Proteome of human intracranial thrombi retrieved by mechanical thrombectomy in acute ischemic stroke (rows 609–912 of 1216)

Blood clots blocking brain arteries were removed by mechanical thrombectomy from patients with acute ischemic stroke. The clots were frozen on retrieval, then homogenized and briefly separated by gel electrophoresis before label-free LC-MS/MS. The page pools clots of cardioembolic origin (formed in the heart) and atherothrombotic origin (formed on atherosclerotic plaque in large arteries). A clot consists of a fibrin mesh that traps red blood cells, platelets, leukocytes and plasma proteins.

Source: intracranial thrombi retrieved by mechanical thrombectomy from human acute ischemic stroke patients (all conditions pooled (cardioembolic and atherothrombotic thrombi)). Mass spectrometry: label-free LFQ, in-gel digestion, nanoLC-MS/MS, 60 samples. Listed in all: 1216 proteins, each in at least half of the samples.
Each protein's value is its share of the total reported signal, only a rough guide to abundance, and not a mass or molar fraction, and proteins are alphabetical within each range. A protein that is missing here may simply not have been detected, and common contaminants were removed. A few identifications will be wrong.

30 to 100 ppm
Symbol,Description
A0A0J9YY99,Ig-like domain-containing protein
ABCB6,ATP-binding cassette sub-family B member 6
ACADM,"Medium-chain specific acyl-CoA dehydrogenase, mitochondrial"
ACADS,"Short-chain specific acyl-CoA dehydrogenase, mitochondrial"
ACSL1,Long-chain-fatty-acid--CoA ligase 1
ADD3,Gamma-adducin
ADK,Adenosine kinase
ADSS2,Adenylosuccinate synthetase isozyme 2
AFM,Afamin
AGL,Glycogen debranching enzyme
AGO2,Protein argonaute-2
AIFM1,"Apoptosis-inducing factor 1, mitochondrial"
AK3,"GTP:AMP phosphotransferase AK3, mitochondrial"
AKR1B1,Aldo-keto reductase family 1 member B1
AP2B1,AP-2 complex subunit beta
ARCN1,Coatomer subunit delta
ARHGAP18,Rho GTPase-activating protein 18
ARPC4,Actin-related protein 2/3 complex subunit 4
ASAH1,Acid ceramidase
ASL,Argininosuccinate lyase
ATL3,Atlastin-3
ATP1B3,Sodium/potassium-transporting ATPase subunit beta-3
ATP5F1C,"ATP synthase F(1) complex subunit gamma, mitochondrial"
ATP6V1B2,"V-type proton ATPase subunit B, brain isoform"
AZGP1,Zinc-alpha-2-glycoprotein
BLVRA,Biliverdin reductase A
C1QB,Complement C1q subcomponent subunit B
C1QC,Complement C1q subcomponent subunit C
C1S,Complement C1s subcomponent
C6,Complement component C6
C8B,Complement component C8 beta chain
CAB39,Calcium-binding protein 39
CALD1,Caldesmon
CAND1,Cullin-associated NEDD8-dissociated protein 1
CARM1,Histone-arginine methyltransferase CARM1
CD14,Monocyte differentiation antigen CD14
CD44,CD44 antigen
CD55,Complement decay-accelerating factor
CD59,CD59 glycoprotein
CD84,SLAM family member 5
CDS2,Phosphatidate cytidylyltransferase 2
CEACAM6,Cell adhesion molecule CEACAM6
CFI,Complement factor I
CFP,Properdin
CLEC1B,C-type lectin domain family 1 member B
CNP,"2',3'-cyclic-nucleotide 3'-phosphodiesterase"
CORO7,Coronin-7
CPB2,Carboxypeptidase B2
CRKL,Crk-like protein
CUL1,Cullin-1
CUL3,Cullin-3
CYFIP1,Cytoplasmic FMR1-interacting protein 1
CYRIB,CYFIP-related Rac1 interactor B
DBNL,Drebrin-like protein
DDX39A,ATP-dependent RNA helicase DDX39A
DECR1,"2,4-dienoyl-CoA reductase [(3E)-enoyl-CoA-producing], mitochondrial"
DEFA3/DEFA1,Neutrophil defensin 3
DHX9,ATP-dependent RNA helicase A
DNPEP,Aspartyl aminopeptidase
DYSF,Dysferlin
ECM1,Extracellular matrix protein 1
EEF1D,Elongation factor 1-delta
EIF2S1,Eukaryotic translation initiation factor 2 subunit 1
ERO1A,ERO1-like protein alpha
ERP29,Endoplasmic reticulum resident protein 29
ETFB,Electron transfer flavoprotein subunit beta
EZR,Ezrin
FCN1,Ficolin-1
FDPS,Farnesyl pyrophosphate synthase
FHOD1,FH1/FH2 domain-containing protein 1
FN3K,Fructosamine-3-kinase
GARS1,Glycine--tRNA ligase
GATD3,"Glutamine amidotransferase-like class 1 domain-containing protein 3, mitochondrial"
GCLM,Glutamate--cysteine ligase regulatory subunit
GET3,ATPase GET3
GGH,Gamma-glutamyl hydrolase
GMPR2,GMP reductase 2
GNA13,Guanine nucleotide-binding protein subunit alpha-13
GNAZ,Guanine nucleotide-binding protein G(z) subunit alpha
GP6,Platelet glycoprotein VI
GPS1,COP9 signalosome complex subunit 1
GRB2,Growth factor receptor-bound protein 2
GUSB,Beta-glucuronidase
GYG1,Glycogenin-1
GYPA,Glycophorin-A
GYS1,"Glycogen [starch] synthase, muscle"
H3C15,Histone H3.2
HARS1,"Histidine--tRNA ligase, cytoplasmic"
HEBP1,Heme-binding protein 1
HLA-C,"HLA class I histocompatibility antigen, C alpha chain"
HNRNPA1/HNRNPA1L2/HNRNPA1L3,Heterogeneous nuclear ribonucleoprotein A1
HNRNPA2B1,Heterogeneous nuclear ribonucleoproteins A2/B1
HSD17B10,3-hydroxyacyl-CoA dehydrogenase type-2
HSD17B11,Estradiol 17-beta-dehydrogenase 11
HSPB1,Heat shock protein beta-1
IMPA1,Inositol monophosphatase 1
INF2,Inverted formin-2
IPO5,Importin-5
IPO7,Importin-7
ISOC1,Isochorismatase domain-containing protein 1
KALRN,Kalirin
KIF5B,Kinesin-1 heavy chain
KLKB1,Plasma kallikrein
LAMP2,Lysosome-associated membrane glycoprotein 2
LBR,Delta(14)-sterol reductase LBR
LMAN1,Protein ERGIC-53
LRG1,Leucine-rich alpha-2-glycoprotein
LRRC59,Leucine-rich repeat-containing protein 59
LYN,Tyrosine-protein kinase Lyn
LYZ,Lysozyme C
MAN2C1,Alpha-mannosidase 2C1
MAPRE2,Microtubule-associated protein RP/EB family member 2
MCU,"Calcium uniporter protein, mitochondrial"
MICAL1,[F-actin]-monooxygenase MICAL1
MTCH2,Mitochondrial carrier homolog 2
MYADM,Myeloid-associated differentiation marker
MYL6,Myosin light polypeptide 6
NAGK,N-acetyl-D-glucosamine kinase
NANS,N-acetylneuraminate-9-phosphate synthase
NCF2,Neutrophil cytosol factor 2
NCKAP1L,Nck-associated protein 1-like
NCL,Nucleolin
NDUFV1,"NADH dehydrogenase [ubiquinone] flavoprotein 1, mitochondrial"
NIF3L1,NIF3-like protein 1
NIT1,Deaminated glutathione amidase
NME2/NME2P1,Nucleoside diphosphate kinase B
NUDT5,ADP-sugar pyrophosphatase
OSTF1,Osteoclast-stimulating factor 1
OXCT1,"Succinyl-CoA:3-ketoacid coenzyme A transferase 1, mitochondrial"
PABPC1,Polyadenylate-binding protein 1
PACSIN2,Protein kinase C and casein kinase substrate in neurons protein 2
PDXK,Pyridoxal kinase
PFKM,"ATP-dependent 6-phosphofructokinase, muscle type"
PGLYRP2,N-acetylmuramoyl-L-alanine amidase
PGM2L1,"Glucose 1,6-bisphosphate synthase"
PHB1,Prohibitin 1
PITPNA,Phosphatidylinositol transfer protein alpha isoform
PITPNB,Phosphatidylinositol transfer protein beta isoform
PON1,Serum paraoxonase/arylesterase 1
PPA2,"Inorganic pyrophosphatase 2, mitochondrial"
PPBP,Platelet basic protein
PPIA,Peptidyl-prolyl cis-trans isomerase A
PPIB,Peptidyl-prolyl cis-trans isomerase B
PPP3CA,Protein phosphatase 3 catalytic subunit alpha
PPP6C,Serine/threonine-protein phosphatase 6 catalytic subunit
PRKACB,cAMP-dependent protein kinase catalytic subunit beta
PRKCB,Protein kinase C beta type
PRKG1,cGMP-dependent protein kinase 1
PSMB7,Proteasome subunit beta type-7
PSMC1,26S proteasome regulatory subunit 4
PSMC2,26S proteasome regulatory subunit 7
PSMD12,26S proteasome non-ATPase regulatory subunit 12
PSMD5,26S proteasome non-ATPase regulatory subunit 5
PSMD9,26S proteasome non-ATPase regulatory subunit 9
PTPN11,Tyrosine-protein phosphatase non-receptor type 11
QDPR,Dihydropteridine reductase
RAB1B,Ras-related protein Rab-1B
RAB2A,Ras-related protein Rab-2A
RAB32,Ras-related protein Rab-32
RHOA,Transforming protein RhoA
RNPEP,Aminopeptidase B
RP2,Protein XRP2
SERPINA4,Kallistatin
SERPINB10,Serpin B10
SERPINF1,Pigment epithelium-derived factor
SIRPA,Tyrosine-protein phosphatase non-receptor type substrate 1
SLC14A1,Urea transporter 1
SLC29A1,Equilibrative nucleoside transporter 1
SLC44A2,Choline transporter-like protein 2
SLC9A9,Sodium/hydrogen exchanger 9
SPARC,SPARC
STAT3,Signal transducer and activator of transcription 3
STAT5B,Signal transducer and activator of transcription 5B
STT3A,Dolichyl-diphosphooligosaccharide--protein glycosyltransferase subunit STT3A
STT3B,Dolichyl-diphosphooligosaccharide--protein glycosyltransferase subunit STT3B
STXBP5,Syntaxin-binding protein 5
SYNCRIP,Heterogeneous nuclear ribonucleoprotein Q
SYTL4,Synaptotagmin-like protein 4
TANGO2,Transport and Golgi organization protein 2 homolog
TIMP1,Metalloproteinase inhibitor 1
TM9SF2,Transmembrane 9 superfamily member 2
TMEM43,Transmembrane protein 43
TTLL12,Tubulin--tyrosine ligase-like protein 12
TUFM,"Elongation factor Tu, mitochondrial"
UBA7,Ubiquitin-like modifier-activating enzyme 7
UBR4,E3 ubiquitin-protein ligase UBR4
UCHL3,Ubiquitin carboxyl-terminal hydrolase isozyme L3
VPS13A,Intermembrane lipid transfer protein VPS13A
WBP2,WW domain-binding protein 2
XPO7,Exportin-7
XRCC5,X-ray repair cross-complementing protein 5
XRCC6,X-ray repair cross-complementing protein 6
YOD1,Ubiquitin thioesterase OTU1
ZMPSTE24,CAAX prenyl protease 1 homolog

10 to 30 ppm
Symbol,Protein name
ABHD16A,Phosphatidylserine lipase ABHD16A
ACAA2,"3-ketoacyl-CoA thiolase, mitochondrial"
AMPD3,AMP deaminase 3
AP2M1,AP-2 complex subunit mu
APEX1,DNA repair nuclease/redox regulator APEX1
APRT,Adenine phosphoribosyltransferase
AQP1,Aquaporin-1
ARAP1,"Arf-GAP with Rho-GAP domain, ANK repeat and PH domain-containing protein 1"
ARHGAP45,Rho GTPase-activating protein 45
ARPC3,Actin-related protein 2/3 complex subunit 3
ARRB2,Beta-arrestin-2
ATP5PD,"ATP synthase peripheral stalk subunit d, mitochondrial"
ATP6V0A1,V-type proton ATPase 116 kDa subunit a 1
BASP1,Brain acid soluble protein 1
CARS1,"Cysteine--tRNA ligase, cytoplasmic"
CDC37,Hsp90 co-chaperone Cdc37
CERS2,Ceramide synthase 2
CES1,Liver carboxylesterase 1
CMTM6,CKLF-like MARVEL transmembrane domain-containing protein 6
COPS3,COP9 signalosome complex subunit 3
CPN2,Carboxypeptidase N subunit 2
CTSC,Dipeptidyl peptidase 1
CTSZ,Cathepsin Z
CUL2,Cullin-2
CYP4F3/CYP4F2,Cytochrome P450 4F3
CZIB,CXXC motif containing zinc binding protein
DCUN1D1,DCN1-like protein 1
DCXR,L-xylulose reductase
DHRS7,Dehydrogenase/reductase SDR family member 7
DPYD,Dihydropyrimidine dehydrogenase [NADP(+)]
ECE1,Endothelin-converting enzyme 1
ERLIN2,Erlin-2
F12,Coagulation factor XII
FBLN5,Fibulin-5
FN3KRP,Ketosamine-3-kinase
GLB1,Beta-galactosidase
GLRX3,Glutaredoxin-3
GNAI3,Guanine nucleotide-binding protein G(i) subunit alpha-3
GNAS,Guanine nucleotide-binding protein G(s) subunit alpha isoforms XLas
GNPDA1,Glucosamine-6-phosphate deaminase 1
GSTM3,Glutathione S-transferase Mu 3
HADHB,"Trifunctional enzyme subunit beta, mitochondrial"
HNRNPK,Heterogeneous nuclear ribonucleoprotein K
ICAM2,Intercellular adhesion molecule 2
ICAM3,Intercellular adhesion molecule 3
IDE,Insulin-degrading enzyme
IGHV3-72,Immunoglobulin heavy variable 3-72
ILF2,Interleukin enhancer-binding factor 2
IST1,IST1 homolog
ITGA5,Integrin alpha-5
ITPR1,"Inositol 1,4,5-trisphosphate-gated calcium channel ITPR1"
KCNAB2,Voltage-gated potassium channel subunit beta-2
KEL,Kell blood group glycoprotein
LASP1,LIM and SH3 domain protein 1
MAPRE1,Microtubule-associated protein RP/EB family member 1
MTAP,S-methyl-5'-thioadenosine phosphorylase
NADSYN1,Glutamine-dependent NAD(+) synthetase
NBEAL2,Neurobeachin-like protein 2
NCKAP1,Nck-associated protein 1
NCSTN,Nicastrin
NHLRC2,NHL repeat-containing protein 2
NQO2,Ribosyldihydronicotinamide dehydrogenase [quinone]
ORM2,Alpha-1-acid glycoprotein 2
PAFAH1B2,Platelet-activating factor acetylhydrolase IB subunit alpha2
PLCG2,"1-phosphatidylinositol 4,5-bisphosphate phosphodiesterase gamma-2"
PLS3,Plastin-3
PPA1,Inorganic pyrophosphatase
PPCS,Phosphopantothenate--cysteine ligase
PPIF,"Peptidyl-prolyl cis-trans isomerase F, mitochondrial"
PPM1A,Protein phosphatase 1A
PPME1,Protein phosphatase methylesterase 1
PPP1CB,Serine/threonine-protein phosphatase PP1-beta catalytic subunit
PRPSAP2,Phosphoribosyl pyrophosphate synthase-associated protein 2
PSMB8,Proteasome subunit beta type-8
PSMC4,26S proteasome regulatory subunit 6B
PSMC5,26S proteasome regulatory subunit 8
PTBP1,Polypyrimidine tract-binding protein 1
PTTG1IP,Pituitary tumor-transforming gene 1 protein-interacting protein
QSOX1,Sulfhydryl oxidase 1
RAB21,Ras-related protein Rab-21
RALA,Ras-related protein Ral-A
RAP1GAP2,Rap1 GTPase-activating protein 2
RAP1GDS1,Rap1 GTPase-GDP dissociation stimulator 1
RENBP,N-acylglucosamine 2-epimerase
SCAMP2,Secretory carrier-associated membrane protein 2
SCCPDH,Saccharopine dehydrogenase-like oxidoreductase
SCFD1,Sec1 family domain-containing protein 1
SEPTIN9,Septin-9
SLC16A3,Monocarboxylate transporter 4
SLC3A2,Amino acid transporter heavy chain SLC3A2
STRN,Striatin
STX7,Syntaxin-7
SUCLA2,"Succinate--CoA ligase [ADP-forming] subunit beta, mitochondrial"
SULT1A1/SULT1A2,Sulfotransferase 1A1
TAPBP,Tapasin
THOP1,Thimet oligopeptidase
TM9SF3,Transmembrane 9 superfamily member 3
TMBIM1,Protein lifeguard 3
TMED9,Transmembrane emp24 domain-containing protein 9
TMEM30A,Cell cycle control protein 50A
TMEM63A,Mechanosensitive cation channel TMEM63A
TMOD3,Tropomodulin-3
TMSB4X,Thymosin beta-4
TOR4A,Torsin-4A
TP53I3,Quinone oxidoreductase PIG3
UBAC1,Ubiquitin-associated domain-containing protein 1
VTA1,Vacuolar protein sorting-associated protein VTA1 homolog
WDFY1,WD repeat and FYVE domain-containing protein 1
WDR77,Methylosome protein WDR77
YARS1,"Tyrosine--tRNA ligase, cytoplasmic"